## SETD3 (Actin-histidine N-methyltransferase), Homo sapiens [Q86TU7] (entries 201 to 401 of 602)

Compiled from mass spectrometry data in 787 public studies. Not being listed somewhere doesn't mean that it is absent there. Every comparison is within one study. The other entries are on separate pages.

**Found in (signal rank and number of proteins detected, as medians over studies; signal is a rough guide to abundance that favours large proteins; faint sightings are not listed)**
  liver sinusoidal endothelial cells — rank 2600 of 6800 (1 study)
  meibomian gland carcinoma cells — rank 1900 of 3800 (1 study)
  293T cells (Homo sapiens with Severe acute respiratory syndrome coronavirus 2) — rank 2700 of 7600 (1 study)
  H441 cells — rank 2700 of 7700 (2 studies, 2200 to 3300)
  SaOS-2 cells — rank 2600 of 7000 (1 study)
  BJ-5ta cells — rank 2500 of 6400 (1 study)
  iPSC-derived astrocytes (Homo sapiens with JC polyomavirus) — rank 2700 of 7600 (1 study)
  gastric cancer cell lines — rank 2700 of 7500 (1 study)
  NB1 cells — rank 2800 of 8300 (2 studies, 2100 to 3600)
  iPS cells — rank 2100 of 4300 (3 studies, 1900 to 3800)
  monocyte-derived mature dendritic cells (Homo sapiens with Human alphaherpesvirus 1) — rank 2000 of 3900 (1 study)
  ML-2 cells — rank 2400 of 5800 (1 study)
  OCI-AML3 cells — rank 2100 of 4300 (3 studies, 1700 to 2600)
  OCI-AML2 cells — rank 2300 of 5200 (2 studies, 2000 to 2500)
  Caco-2 cells (Homo sapiens with Severe acute respiratory syndrome coronavirus 2) — rank 2200 of 5100 (4 studies, 1700 to 2600)
  HT-29 cells — rank 2700 of 7500 (5 studies, 960 to 4000)
  HT-1080 cells — rank 2900 of 8200 (3 studies, 2200 to 3400)
  iPSC-derived neural cells — rank 2900 of 8300 (1 study)
  skeletal muscle — rank 2100 of 4400 (4 studies, 1900 to 2400)
  22Rv1 cells — rank 2400 of 6000 (5 studies, 1900 to 3300)
  A1847 cells — rank 2100 of 4400 (1 study)
  skin fibroblasts — rank 2400 of 5700 (3 studies, 2100 to 4700)
  293T cells — rank 2800 of 7600 (1 study)
  prostate cancer organoids — rank 2700 of 7100 (1 study)
  AsPC-1 cells — rank 2300 of 5300 (2 studies, 2200 to 2400)
  OV81.2 cells — rank 2700 of 7200 (1 study)
  monocyte-derived macrophages — rank 2300 of 5000 (6 studies, 910 to 3000)
  A2780 cells — rank 2700 of 7300 (3 studies, 2500 to 3000)
  lymphoblastoid cells — rank 1900 of 3600 (2 studies, 1700 to 2200)
  aortic endothelial cells — rank 2500 of 6100 (2 studies, 2100 to 2900)
  KYSE-270 cells — rank 2900 of 8300 (1 study)
  BT-20 cells — rank 2900 of 8100 (1 study)
  SCaBER cells — rank 2400 of 5400 (1 study)
  HCT-15 cells — rank 2400 of 5400 (1 study)
  brain endothelial cells — rank 3000 of 8500 (1 study)
  prostate tumor orthograft (Homo sapiens with Mus musculus) — rank 1800 of 3000 (1 study)
  iPSC-derived microglia — rank 2700 of 6700 (2 studies, 2100 to 3300)
  3D bone model — rank 1900 of 3300 (1 study)
  pluripotent stem cells — rank 2500 of 5600 (1 study)
  kidney endothelial cells — rank 3000 of 8500 (1 study)
  iPSC-derived neurons — rank 2700 of 6800 (6 studies, 2200 to 3100)
  lung endothelial cells — rank 3000 of 8500 (1 study)
  MOLM-13 cells — rank 2500 of 5800 (3 studies, 940 to 3000)
  A549-ACE2 cells (Homo sapiens with Severe acute respiratory syndrome coronavirus 2) — rank 2500 of 5700 (3 studies, 1400 to 3100)
  iPSC-derived endothelial cells — rank 2700 of 6700 (1 study)
  limbal epithelial stem cells — rank 2100 of 4100 (1 study)
  BJ fibroblasts — rank 1600 of 2500 (1 study)
  microglia — rank 2800 of 7200 (1 study)
  SKM-1 cells — rank 2600 of 6000 (1 study)
  blood outgrowth endothelial cells — rank 3000 of 8300 (1 study)
  Calu-3 cells — rank 2900 of 7400 (2 studies, 2600 to 3100)
  synovial membrane — rank 2800 of 7000 (1 study)
  NB4 cells — rank 2600 of 6000 (1 study)
  cervical squamous cell carcinoma cells — rank 2700 of 6300 (1 study)
  HUVEC — rank 2900 of 7500 (4 studies, 2000 to 3800)
  A549 cells (Homo sapiens with Influenza A virus) — rank 2800 of 7100 (4 studies, 1600 to 3500)
  MO3.13 cells — rank 1900 of 3200 (1 study)
  PLB-985 cells — rank 2600 of 5900 (1 study)
  mobilized peripheral blood CD34+ cells — rank 3100 of 8300 (1 study)
  A549-ACE2 cells — rank 2500 of 5700 (3 studies, 1400 to 2900)
  mature monocyte-derived dendritic cells (Homo sapiens with human herpesvirus 1) — rank 2100 of 3800 (1 study)
  iPSC-derived dopaminergic neurons — rank 3200 of 8800 (1 study)
  organotypic epidermis — rank 2800 of 6700 (1 study)
  EOL-1 cells — rank 2600 of 5900 (1 study)
  HEL92.1.7 cells — rank 2600 of 5800 (1 study)
  HEK293T cells — rank 2600 of 5700 (35 studies, middle half 1900 to 3000)
  dental pulp stem cells — rank 2200 of 4400 (1 study)
  monocytes — rank 2100 of 3900 (1 study)
  HEK293 cells — rank 2900 of 7100 (32 studies, middle half 2000 to 3400)
  leukemic stem/progenitor cells — rank 3000 of 7800 (1 study)
  SCC13 cells — rank 2300 of 4400 (1 study)
  T24 cells — rank 3000 of 7700 (2 studies, 2300 to 3700)
  cultured cancer cells — rank 3100 of 8300 (1 study)
  skin organoid epidermis — rank 2900 of 7100 (1 study)
  LOUCY cells — rank 2100 of 3600 (1 study)
  ME-1 cells — rank 2600 of 5800 (1 study)
  liver endothelial cells — rank 3200 of 8400 (1 study)
  LPS141 cells — rank 2800 of 6600 (1 study)
  SNU-387 cells — rank 2800 of 6300 (2 studies, 1700 to 3800)
  endothelial colony forming cells — rank 3200 of 8300 (1 study)
  induced neurons — rank 3000 of 7600 (3 studies, 2800 to 3500)
  A-498 cells — rank 3000 of 7400 (1 study)
  WM239A cells — rank 2900 of 7200 (1 study)
  GAMG cells — rank 2900 of 7000 (2 studies, 2600 to 3300)
  Huh1 cells — rank 2700 of 5900 (2 studies, 2200 to 3100)
  cerebral organoids — rank 3000 of 7200 (4 studies, 2500 to 4300)
  BxPC-3 cells — rank 2000 of 3400 (2 studies)
  SD-1 cells — rank 2600 of 5700 (1 study)
  MUTZ-3 cells — rank 2300 of 4200 (1 study)
  enteroids — rank 2800 of 6300 (1 study)
  pancreatic neuroendocrine neoplasm — rank 2900 of 7000 (1 study)
  SK-OV-3 cells — rank 2400 of 4900 (2 studies, 1800 to 3100)
  T cells — rank 2300 of 4200 (6 studies, 1900 to 2600)
  colon organoids — rank 2600 of 5400 (2 studies, 2100 to 3100)
  1321N1 cells — rank 3700 of 11000 (1 study)
  cortical organoids — rank 2600 of 5400 (2 studies, 2000 to 3100)
  PC-3 cells — rank 2800 of 6400 (9 studies, middle half 2000 to 3500)
  cardiac endothelial cells — rank 3200 of 8400 (1 study)
  VL-17A cells — rank 2800 of 6100 (1 study)
  H9 embryonic stem cells — rank 2400 of 4600 (1 study)
  CaOV3 cells — rank 2500 of 5000 (1 study)
  myoblasts — rank 2100 of 3400 (1 study)
  HL-60 cells — rank 2700 of 5700 (3 studies, 1500 to 3100)
  MCF10A cells — rank 2900 of 6800 (6 studies, 1900 to 4400)
  prostate cancer cells — rank 3200 of 8400 (2 studies, 3100 to 3400)
  colon cancer cells — rank 2800 of 6100 (1 study)
  myoblasts (Homo sapiens with Zika virus) — rank 2100 of 3300 (1 study)
  monocytes (Homo sapiens with Zika virus) — rank 1900 of 2800 (1 study)
  low-density neutrophils — rank 2000 of 3200 (1 study)
  MFM223 and MDA-MB-231 cells — rank 3000 of 6900 (1 study)
  left ventricle — rank 2800 of 6200 (3 studies, 2800 to 3000)
  neural stem cells — rank 3300 of 8400 (2 studies, 3100 to 3500)
  OKF6/TERT1 cells — rank 2300 of 4100 (1 study)
  MDA-MB-231-LM2 cells — rank 2700 of 5600 (1 study)
  NT2-D1 cells — rank 2500 of 4800 (1 study)
  SUP-T1 cells — rank 2000 of 3100 (1 study)
  jejunal enteroids — rank 3000 of 6700 (1 study)
  KM12C cells — rank 3000 of 6800 (1 study)
  SK-MEL-28 cells — rank 3800 of 11000 (1 study)
  MD55A3 cells — rank 3200 of 7700 (1 study)
  OPM-2 cells — rank 3300 of 8100 (1 study)
  NCI-H929 cells — rank 3400 of 8500 (1 study)
  iPSC-derived cardiac cells — rank 3000 of 6800 (1 study)
  Kasumi-1 cells — rank 2500 of 4500 (3 studies, 990 to 2600)
  iPSC-derived cardiomyocytes — rank 3000 of 6400 (4 studies, 1700 to 3700)
  white matter — rank 3100 of 6900 (1 study)
  UM-UC-3 cells — rank 2400 of 4100 (2 studies, 1800 to 3000)
  lentoid bodies — rank 3500 of 8700 (1 study)
  OCI-Ly1 cells — rank 3300 of 7900 (1 study)
  adipose-derived stem cells — rank 2100 of 3100 (1 study)
  heart left ventricle — rank 3100 of 6800 (2 studies, 2600 to 3600)
  iPSC-derived macrophages — rank 2300 of 3700 (3 studies, 1900 to 2300)
  sperm — rank 2600 of 5000 (3 studies, 2500 to 4100)
  QBI-293 cells — rank 3100 of 7000 (1 study)
  gingival fibroblasts (Homo sapiens with Human alphaherpesvirus 1) — rank 2700 of 5200 (1 study)
  neurons — rank 2800 of 5800 (1 study)
  JJN-3 cells — rank 3400 of 8400 (1 study)
  SH-SY5Y cells — rank 3300 of 7500 (11 studies, middle half 2800 to 3800)
  U2OS cells — rank 3200 of 7500 (8 studies, middle half 3000 to 3800)
  LM3 cells — rank 2700 of 5300 (1 study)
  neural progenitor cells — rank 3200 of 7300 (3 studies, 3000 to 4600)
  SK-MEL-147 cells — rank 3400 of 8000 (1 study)
  RS4;11 cells — rank 2900 of 5800 (1 study)
  lung tumor — rank 3100 of 6600 (3 studies, 2400 to 3200)
  MKL-1 cells (Homo sapiens with Merkel cell polyomavirus) — rank 2400 of 3900 (1 study)
  medulloblastoma tumor — rank 3400 of 8300 (1 study)
  JSQ-3 cells — rank 2200 of 3300 (1 study)
  fibroblasts (Homo sapiens with Human betaherpesvirus 5) — rank 3100 of 6900 (1 study)
  Huh7 cells (Homo sapiens with Severe acute respiratory syndrome coronavirus 2) — rank 3300 of 7600 (1 study)
  HBEC3-KT cells — rank 2600 of 4600 (1 study)
  iPSC-derived midbrain progenitor cells — rank 3100 of 6700 (1 study)
  CD8+ CAR-T cells — rank 3000 of 6400 (1 study)
  HepG2 cells — rank 3200 of 7000 (16 studies, middle half 2700 to 3600)
  A549 cells (Homo sapiens with Influenza B virus) — rank 2800 of 5300 (1 study)
  HCC1937 cells — rank 2400 of 4100 (1 study)
  midbrain organoids — rank 3000 of 6300 (1 study)
  brain microvascular endothelial cells — rank 2700 of 4900 (5 studies, 2100 to 2900)
  Huh7 cells — rank 3400 of 7600 (7 studies, 2500 to 4100)
  HLE-B3 cells — rank 2600 of 4600 (1 study)
  kidney organoids — rank 2500 of 4200 (1 study)
  DAOY cells — rank 3000 of 5900 (2 studies, 2200 to 3700)
  DLD-1 cells — rank 2900 of 5600 (6 studies, 1300 to 3200)
  AML cells — rank 3000 of 6000 (3 studies, 2600 to 3700)
  induced hepatocytes — rank 3000 of 5900 (1 study)
  HD-MB03 cells — rank 2500 of 4300 (2 studies, 2000 to 3100)
  peripheral blood leukemia cells — rank 2900 of 5600 (3 studies, 2400 to 3700)
  MOLT-16 cells — rank 2200 of 3400 (1 study)
  KM12SM cells — rank 3200 of 6700 (1 study)
  Ramos cells — rank 2900 of 5500 (4 studies, 2800 to 3500)
  MCF7-TR cells — rank 2200 of 3100 (1 study)
  left atrium — rank 2800 of 5300 (1 study)
  low-grade serous ovarian carcinoma cell lines — rank 2900 of 5500 (1 study)
  macrophages — rank 2400 of 3900 (1 study)
  temporal cortex — rank 2700 of 4800 (2 studies, 2300 to 3100)
  stem cell-derived cerebral organoids — rank 2900 of 5600 (1 study)
  iPSC-derived cortical neurons — rank 2900 of 5500 (2 studies, 2600 to 3200)
  double-positive cells — rank 3000 of 5800 (1 study)
  A375 cells — rank 3000 of 6000 (11 studies, middle half 2300 to 3200)
  dermal microvascular endothelial cells — rank 3200 of 6700 (2 studies, 1900 to 4500)
  IMR-90 cells — rank 3400 of 7500 (1 study)
  A549-ACE2 cells (Homo sapiens with Severe acute respiratory syndrome-related coronavirus) — rank 3000 of 5700 (1 study)
  RD cells — rank 3500 of 7700 (2 studies, 3000 to 3900)
  cerebral cortex — rank 3100 of 6200 (2 studies, 2900 to 3300)
  BT-474 cells — rank 3000 of 5800 (4 studies, 1000 to 3500)
  cardiac microtissue — rank 2300 of 3300 (1 study)
  NCI-H292 cells — rank 3100 of 6000 (1 study)
  umbilical vein endothelial cells — rank 3100 of 5900 (3 studies, 1900 to 3200)
  SW480 and SW620 cells — rank 2400 of 3700 (1 study)
  pancreas — rank 3200 of 6200 (3 studies, 3000 to 3600)
  rectal cancer — rank 2500 of 4000 (1 study)
  PANC-1 cells — rank 3400 of 7200 (4 studies, 2000 to 4100)
  brain — rank 2900 of 5100 (2 studies, 2600 to 3100)
  CD4+ T cells — rank 3500 of 7700 (2 studies, 2200 to 4900)
  tonsil — rank 2900 of 5000 (1 study)
  bone marrow mesenchymal progenitor cells — rank 2400 of 3500 (1 study)
  PNT1A cells — rank 2900 of 5300 (1 study)
  HEL cells — rank 3000 of 5500 (1 study)
  VCaP cells — rank 3200 of 6300 (2 studies, 3100 to 3300)
  QH cells — rank 2400 of 3500 (1 study)
  esophagus — rank 3100 of 5900 (2 studies, 2600 to 3700)
  HFF-1 cells — rank 3400 of 7200 (2 studies, 3200 to 3700)